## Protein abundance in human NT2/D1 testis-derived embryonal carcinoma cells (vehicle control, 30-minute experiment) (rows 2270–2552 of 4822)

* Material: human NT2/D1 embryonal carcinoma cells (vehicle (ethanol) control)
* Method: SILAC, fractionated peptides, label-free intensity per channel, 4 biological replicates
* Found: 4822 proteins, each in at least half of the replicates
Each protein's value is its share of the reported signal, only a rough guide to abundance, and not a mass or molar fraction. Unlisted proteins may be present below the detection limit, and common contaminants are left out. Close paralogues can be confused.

symbol,name,amount (ppm),found in
RBX1,E3 ubiquitin-protein ligase RBX1,26,4/4
CTH,Cystathionine gamma-lyase,26,4/4
GNL1,Guanine nucleotide-binding protein-like 1,26,4/4
COX20,"Cytochrome c oxidase assembly protein COX20, mitochondrial",26,4/4
KIF22,Kinesin-like protein KIF22,26,4/4
SEC11A,Signal peptidase complex catalytic subunit SEC11A,26,4/4
DNTTIP2,Deoxynucleotidyltransferase terminal-interacting protein 2,26,4/4
CSNK1A1,Casein kinase I isoform alpha,26,4/4
SNAPIN,SNARE-associated protein Snapin,26,4/4
INSIG1/CARD8/FBXO24,Insulin-induced gene 1 protein,26,4/4
PIH1D1,PIH1 domain-containing protein 1,26,4/4
GPR107,Protein GPR107,26,4/4
GEMIN4,Gem-associated protein 4,26,4/4
MARK2,Serine/threonine-protein kinase MARK2,26,4/4
PPAN,Suppressor of SWI4 1 homolog,26,4/4
MTDH,Protein LYRIC,26,4/4
SCRIB,Protein scribble homolog,26,4/4
EXOC4,Exocyst complex component 4,26,4/4
THOC1,THO complex subunit 1,26,4/4
FKBP2,Peptidyl-prolyl cis-trans isomerase FKBP2,26,4/4
TMA7,Translation machinery-associated protein 7,26,4/4
DDX56,Probable ATP-dependent RNA helicase DDX56,26,4/4
KIF23,Kinesin-like protein KIF23,26,4/4
MRTFB,Myocardin-related transcription factor B,26,4/4
PPP4R3B,Serine/threonine-protein phosphatase 4 regulatory subunit 3B,26,4/4
TGS1,Trimethylguanosine synthase,26,4/4
TMED4,Transmembrane emp24 domain-containing protein 4,26,4/4
CETN2/CETN1,Centrin-2,26,4/4
FLVCR1,Choline/ethanolamine transporter FLVCR1,26,4/4
MYO6,Unconventional myosin-VI,26,4/4
AGO2,Protein argonaute-2,25,4/4
DSP,Desmoplakin,25,4/4
ADNP,Activity-dependent neuroprotector homeobox protein,25,4/4
UBLCP1,Ubiquitin-like domain-containing CTD phosphatase 1,25,4/4
IMPDH1,Inosine-5'-monophosphate dehydrogenase 1,25,4/4
C2CD6,Cation channel sperm-associated targeting subunit tau,25,4/4
ERO1A,ERO1-like protein alpha,25,4/4
INTS14,Integrator complex subunit 14,25,4/4
GAR1/COLQ,H/ACA ribonucleoprotein complex subunit 1,25,4/4
SPAG9,C-Jun-amino-terminal kinase-interacting protein 4,25,4/4
PMS1,PMS1 protein homolog 1,25,4/4
GAGE6/GAGE5,G antigen 6,25,4/4
GNL3L,Guanine nucleotide-binding protein-like 3-like protein,25,4/4
INTS1,Integrator complex subunit 1,25,4/4
WDR48,WD repeat-containing protein 48,25,4/4
VAMP3,Vesicle-associated membrane protein 3,25,4/4
BAG3,BAG family molecular chaperone regulator 3,25,4/4
POLR2D,DNA-directed RNA polymerase II subunit RPB4,25,4/4
NAA10,N-alpha-acetyltransferase 10,25,4/4
HSD17B11,Estradiol 17-beta-dehydrogenase 11,25,4/4
MAZ,Myc-associated zinc finger protein,25,4/4
ZNF462,Zinc finger protein 462,25,4/4
ZMYM2,Zinc finger MYM-type protein 2,25,4/4
BID,BH3-interacting domain death agonist,25,4/4
NIP7,60S ribosome subunit biogenesis protein NIP7 homolog,25,4/4
FAM50A/FAM50B,Protein FAM50A,25,4/4
ESYT2,Extended synaptotagmin-2,25,4/4
SGTB,Small glutamine-rich tetratricopeptide repeat-containing protein beta,25,4/4
HDDC2,5'-deoxynucleotidase HDDC2,25,4/4
SLC7A5,Large neutral amino acids transporter small subunit 1,24,4/4
HARBI1,Putative nuclease HARBI1,24,4/4
ERGIC3,Endoplasmic reticulum-Golgi intermediate compartment protein 3,24,4/4
WWC2-AS2,Putative uncharacterized protein WWC2-AS2,24,4/4
NOP16,Nucleolar protein 16,24,4/4
MEMO1,Protein MEMO1,24,4/4
TRA2A,Transformer-2 protein homolog alpha,24,4/4
TBC1D4,TBC1 domain family member 4,24,4/4
OSBPL11,Oxysterol-binding protein-related protein 11,24,4/4
RBM42,RNA-binding protein 42,24,4/4
KDM5C,Lysine-specific demethylase 5C,24,4/4
EXOSC2,Exosome complex component RRP4,24,4/4
ACTR1B,Beta-centractin,24,4/4
LANCL2,LanC-like protein 2,24,4/4
NT5DC1,5'-nucleotidase domain-containing protein 1,24,4/4
GATD1,Glutamine amidotransferase-like class 1 domain-containing protein 1,24,4/4
TIPRL,TIP41-like protein,24,4/4
CLU,Clusterin,24,4/4
DCTN4,Dynactin subunit 4,24,4/4
NFYB,Nuclear transcription factor Y subunit beta,24,4/4
NUP153,Nuclear pore complex protein Nup153,24,4/4
HLTF,Helicase-like transcription factor,24,4/4
NDRG3,Protein NDRG3,24,4/4
SLC4A1AP,Kanadaptin,24,4/4
WDR75,WD repeat-containing protein 75,24,4/4
PSMF1,Proteasome inhibitor PI31 subunit,24,4/4
SH3PXD2B,SH3 and PX domain-containing protein 2B,24,4/4
PRP4K,Serine/threonine-protein kinase PRP4 homolog,24,4/4
MAP1LC3B/MAP1LC3B2/MAP1LC3A,Microtubule-associated protein 1 light chain 3 beta,24,4/4
TTF2,Transcription termination factor 2,24,4/4
HBS1L,HBS1-like protein,24,4/4
NUFIP2,FMR1-interacting protein NUFIP2,24,4/4
NIPSNAP2,Protein NipSnap homolog 2,24,4/4
PAF1,RNA polymerase II-associated factor 1 homolog,24,4/4
LAMTOR3,Ragulator complex protein LAMTOR3,24,4/4
URB2,Unhealthy ribosome biogenesis protein 2 homolog,24,4/4
EXOSC5,Exosome complex component RRP46,24,4/4
CCNB1,G2/mitotic-specific cyclin-B1,24,4/4
CENPV,Centromere protein V,24,4/4
PTPN23,Tyrosine-protein phosphatase non-receptor type 23,24,4/4
GLE1,mRNA export factor GLE1,24,4/4
Q9Y2S0,,24,4/4
GTF2B,Transcription initiation factor IIB,24,4/4
TMEM97,Sigma intracellular receptor 2,24,4/4
ADPGK,ADP-dependent glucokinase,24,4/4
THOC2,THO complex subunit 2,24,4/4
TIMM9,Mitochondrial import inner membrane translocase subunit Tim9,24,4/4
EIF4E2,Eukaryotic translation initiation factor 4E type 2,24,4/4
MAP7D1,MAP7 domain-containing protein 1,24,4/4
DHX37,Probable ATP-dependent RNA helicase DHX37,23,4/4
HMOX2,Heme oxygenase 2,23,4/4
SCAF8,SR-related and CTD-associated factor 8,23,4/4
ZMYM4,Zinc finger MYM-type protein 4,23,4/4
TM9SF4,Transmembrane 9 superfamily member 4,23,4/4
PICALM,Phosphatidylinositol-binding clathrin assembly protein,23,4/4
PDZD11,PDZ domain-containing protein 11,23,4/4
SLK,STE20-like serine/threonine-protein kinase,23,4/4
ATP6V0D1,V-type proton ATPase subunit d 1,23,4/4
UPF3B,Regulator of nonsense transcripts 3B,23,4/4
GIPC1,PDZ domain-containing protein GIPC1,23,4/4
CHMP7,Charged multivesicular body protein 7,23,4/4
TARBP2/LINC00474,RISC-loading complex subunit TARBP2,23,4/4
ARMC9,LisH domain-containing protein ARMC9,23,4/4
WDR43,WD repeat-containing protein 43,23,4/4
CHMP5,Charged multivesicular body protein 5,23,4/4
RNF214,RING finger protein 214,23,4/4
DNPH1,5-hydroxymethyl-dUMP N-hydrolase,23,3/4
IFITM1/IFITM2/IFITM3,Interferon-induced transmembrane protein 1,23,4/4
PPFIA1,Liprin-alpha-1,23,4/4
PIK3C2A,Phosphatidylinositol 4-phosphate 3-kinase C2 domain-containing subunit alpha,23,4/4
NDUFB9,NADH dehydrogenase [ubiquinone] 1 beta subcomplex subunit 9,23,4/4
ZC3HC1,Zinc finger C3HC-type protein 1,23,4/4
DAG1,Dystroglycan 1,23,4/4
TNS3,Tensin-3,23,4/4
TSG101,Tumor susceptibility gene 101 protein,23,4/4
ZNF695/OPN1MW,Zinc finger protein 695,23,4/4
ZFR,Zinc finger RNA-binding protein,23,4/4
SSBP3/SSBP2,Single-stranded DNA-binding protein 3,23,4/4
AQR,RNA helicase aquarius,23,4/4
GLB1,Beta-galactosidase,23,4/4
EXOSC3,Exosome complex component RRP40,23,4/4
IRF2BP2,Interferon regulatory factor 2-binding protein 2,23,4/4
CTSB,Cathepsin B,23,4/4
WDR6,tRNA (34-2'-O)-methyltransferase regulator WDR6,23,4/4
AKAP9,A-kinase anchor protein 9,23,4/4
LACTB2,Endoribonuclease LACTB2,22,4/4
BRD8,Bromodomain-containing protein 8,22,4/4
DLGAP4,Disks large-associated protein 4,22,4/4
DHFR,Dihydrofolate reductase,22,4/4
CAMKV,CaM kinase-like vesicle-associated protein,22,4/4
PPHLN1,Periphilin-1,22,3/4
PGM3,Phosphoacetylglucosamine mutase,22,4/4
AGTRAP,Type-1 angiotensin II receptor-associated protein,22,4/4
ARIH2,E3 ubiquitin-protein ligase ARIH2,22,4/4
UBE2E3,Ubiquitin-conjugating enzyme E2 E3,22,3/4
SUGP1,SURP and G-patch domain-containing protein 1,22,4/4
LRRFIP2,Leucine-rich repeat flightless-interacting protein 2,22,4/4
DUSP12,Dual specificity protein phosphatase 12,22,4/4
ITGB4,Integrin beta-4,22,4/4
NFKB2,Nuclear factor NF-kappa-B p100 subunit,22,4/4
MORF4L2,Mortality factor 4-like protein 2,22,4/4
SEC16A,Protein transport protein Sec16A,22,4/4
PPP2R5D,Serine/threonine-protein phosphatase 2A 56 kDa regulatory subunit delta isoform,22,4/4
SDF4,45 kDa calcium-binding protein,22,4/4
ARMCX3,Armadillo repeat-containing X-linked protein 3,22,4/4
BMS1,Ribosome biogenesis protein BMS1 homolog,22,4/4
RICTOR,Rapamycin-insensitive companion of mTOR,22,2/4
GMPPB,Mannose-1-phosphate guanylyltransferase catalytic subunit beta,22,4/4
PRKACB,cAMP-dependent protein kinase catalytic subunit beta,22,4/4
DUSP3,Dual specificity protein phosphatase 3,22,4/4
KLC2,Kinesin light chain 2,22,4/4
DPP9,Dipeptidyl peptidase 9,22,4/4
MXD1/CITED1,Max dimerization protein 1,22,4/4
ATP1B4,Protein ATP1B4,22,3/4
LGALSL,Galectin-related protein,22,4/4
CAMSAP1,Calmodulin-regulated spectrin-associated protein 1,22,4/4
NUDT15,Nucleotide triphosphate diphosphatase NUDT15,22,4/4
TUBGCP2,Gamma-tubulin complex component 2,22,4/4
EMC8,ER membrane protein complex subunit 8,22,4/4
RBFOX2,RNA binding protein fox-1 homolog 2,22,4/4
HMMR,Hyaluronan mediated motility receptor,21,4/4
SKIC3,Superkiller complex protein 3,21,4/4
XKR5/HHEX,XK-related protein 5,21,4/4
CCDC51,Mitochondrial potassium channel,21,4/4
APPL1,DCC-interacting protein 13-alpha,21,4/4
GADD45GIP1,Large ribosomal subunit protein mL64,21,4/4
MAPK14,Mitogen-activated protein kinase 14,21,4/4
EFNB1,Ephrin-B1,21,4/4
CDC26,Anaphase-promoting complex subunit CDC26,21,4/4
UQCC2,Ubiquinol-cytochrome c reductase complex assembly factor 2,21,4/4
MTUS2,Microtubule-associated tumor suppressor candidate 2,21,4/4
PTGES2,Prostaglandin E synthase 2,21,4/4
SH3GLB2,Endophilin-B2,21,4/4
CLIC6,Chloride intracellular channel protein 6,21,4/4
GEMIN2,Gem-associated protein 2,21,4/4
FNTA,Protein farnesyltransferase/geranylgeranyltransferase type-1 subunit alpha,21,4/4
INCENP,Inner centromere protein,21,4/4
SYNJ2BP,Synaptojanin-2-binding protein,21,4/4
IFT27,Intraflagellar transport protein 27 homolog,21,4/4
CPNE3,Copine-3,21,4/4
NECTIN2,Nectin-2,21,4/4
PRXL2A,Peroxiredoxin-like 2A,21,4/4
SAP30BP,SAP30-binding protein,21,4/4
CNOT3,CCR4-NOT transcription complex subunit 3,21,4/4
POP1,Ribonucleases P/MRP protein subunit POP1,21,4/4
MIOS,GATOR2 complex protein MIOS,21,4/4
SGPL1,Sphingosine-1-phosphate lyase 1,21,4/4
PMM2,Phosphomannomutase 2,21,4/4
BROX,BRO1 domain-containing protein BROX,21,4/4
GALM,Galactose mutarotase,21,4/4
RAD23A,UV excision repair protein RAD23 homolog A,20,4/4
TRRAP,Transformation/transcription domain-associated protein,20,4/4
AACS,Acetoacetyl-CoA synthetase,20,4/4
MLH1,DNA mismatch repair protein Mlh1,20,4/4
MOV10,Helicase MOV-10,20,4/4
IGBP1,Immunoglobulin-binding protein 1,20,4/4
UBE2R2,Ubiquitin-conjugating enzyme E2 R2,20,4/4
RBM34,RNA-binding protein 34,20,4/4
SCLY,Selenocysteine lyase,20,4/4
DTNA,Dystrobrevin alpha,20,4/4
HDHD2,Haloacid dehalogenase-like hydrolase domain-containing protein 2,20,4/4
PRKAG1,5'-AMP-activated protein kinase subunit gamma-1,20,4/4
NOL10,Nucleolar protein 10,20,4/4
ATP6V1D,V-type proton ATPase subunit D,20,4/4
MAVS,Mitochondrial antiviral-signaling protein,20,4/4
POLR3D,DNA-directed RNA polymerase III subunit RPC4,20,4/4
EXOSC1,Exosome complex component CSL4,20,4/4
PASK,PAS domain-containing serine/threonine-protein kinase,20,4/4
LEMD3,Inner nuclear membrane protein Man1,20,4/4
ATL3,Atlastin-3,20,4/4
THOC6,THO complex subunit 6,20,4/4
SQLE,Squalene monooxygenase,20,4/4
MCRIP1,Mapk-regulated corepressor-interacting protein 1,20,4/4
PURB,Transcriptional regulator protein Pur-beta,20,4/4
KPNA1,Importin subunit alpha-5,20,4/4
RBM22,Pre-mRNA-splicing factor RBM22,20,4/4
SYMPK,Symplekin,20,4/4
COA6,Cytochrome c oxidase assembly factor 6 homolog,20,4/4
ANKRD17,Ankyrin repeat domain-containing protein 17,20,4/4
TDRD12,Putative ATP-dependent RNA helicase TDRD12,20,4/4
PHF8,Histone lysine demethylase PHF8,20,4/4
CYRIB,CYFIP-related Rac1 interactor B,20,4/4
ERCC6L,DNA excision repair protein ERCC-6-like,20,4/4
XRCC1,DNA repair protein XRCC1,20,4/4
PEX5,Peroxisomal targeting signal 1 receptor,20,4/4
VIPR1/ACOT11,Vasoactive intestinal polypeptide receptor 1,20,4/4
MPG,DNA-3-methyladenine glycosylase,20,4/4
CISD2,CDGSH iron-sulfur domain-containing protein 2,20,4/4
EML1/VSIG10L2,Echinoderm microtubule-associated protein-like 1,20,4/4
THADA,tRNA (32-2'-O)-methyltransferase regulator THADA,20,4/4
DESI2,Deubiquitinase DESI2,20,4/4
SETD3,Actin-histidine N-methyltransferase,20,4/4
SRBD1,S1 RNA-binding domain-containing protein 1,20,4/4
CLEC3B,Tetranectin,20,4/4
RNMT,mRNA cap guanine-N(7) methyltransferase,20,4/4
GNB4,Guanine nucleotide-binding protein subunit beta-4,20,4/4
TNC,Tenascin,20,4/4
OSBPL8,Oxysterol-binding protein-related protein 8,19,4/4
LRBA,Lipopolysaccharide-responsive and beige-like anchor protein,19,4/4
RAB4A,Ras-related protein Rab-4A,19,4/4
ATXN7L3B,Ataxin-7-like protein 3B,19,4/4
EXOSC9,Exosome complex component RRP45,19,4/4
USP22,Ubiquitin carboxyl-terminal hydrolase 22,19,4/4
KIDINS220,Kinase D-interacting substrate of 220 kDa,19,4/4
NUDCD2,NudC domain-containing protein 2,19,4/4
MCTP1/RUSC1,Multiple C2 and transmembrane domain-containing protein 1,19,4/4
FIS1,Mitochondrial fission 1 protein,19,4/4
MAP2K3,Dual specificity mitogen-activated protein kinase kinase 3,19,4/4
SCML2,Sex comb on midleg-like protein 2,19,4/4
ZWILCH,Protein zwilch homolog,19,4/4
AP2S1,AP-2 complex subunit sigma,19,4/4
ACY1,Aminoacylase-1,19,4/4
FAHD2A/FAHD2B,"Oxaloacetate tautomerase FAHD2A, mitochondrial",19,4/4
HMGA1,High mobility group protein HMG-I/HMG-Y,19,4/4
GYPC,Glycophorin-C,19,4/4
AIF1L,Allograft inflammatory factor 1-like,19,4/4
KYAT1,Kynurenine--oxoglutarate transaminase 1,19,4/4
RABGAP1,Rab GTPase-activating protein 1,19,4/4
PPL,Periplakin,19,4/4
RAP1GDS1,Rap1 GTPase-GDP dissociation stimulator 1,19,4/4
SCAMP2,Secretory carrier-associated membrane protein 2,19,4/4
ANKRD28,Serine/threonine-protein phosphatase 6 regulatory ankyrin repeat subunit A,19,4/4
CDC42BPA/ZBTB43,Serine/threonine-protein kinase MRCK alpha,19,4/4
MNAT1,CDK-activating kinase assembly factor MAT1,19,4/4